Acinetobacter baumannii Superoxide dismutase (sodC)

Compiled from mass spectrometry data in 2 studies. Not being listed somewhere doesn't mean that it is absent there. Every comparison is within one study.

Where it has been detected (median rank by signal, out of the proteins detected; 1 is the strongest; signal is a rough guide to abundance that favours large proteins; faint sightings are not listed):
- cultured cells | no. 320 of 2000 (2 studies, 200 to 430)

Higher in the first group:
- Acinetobacter baumannii ATCC 19606 cells; xanthocillin X-resistant mutants vs wild type: 1.8-fold (n=4)

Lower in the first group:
- whole-cell lysates of Acinetobacter baumannii AB5075 grown in LB; surA skp degP triple knockout vs wild type: 1.7-fold (n=3)